== NCU00964, MMS19 nucleotide excision repair protein, Neurospora crassa ==

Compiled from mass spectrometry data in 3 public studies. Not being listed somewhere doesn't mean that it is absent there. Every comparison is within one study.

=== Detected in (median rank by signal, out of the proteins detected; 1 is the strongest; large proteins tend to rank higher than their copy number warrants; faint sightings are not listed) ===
- mycelium [#700 of 3600 (1 study)]
- cultured cells [#980 of 3200 (2 studies, 590 to 1400)]
- conidia [#2200 of 3600 (1 study)]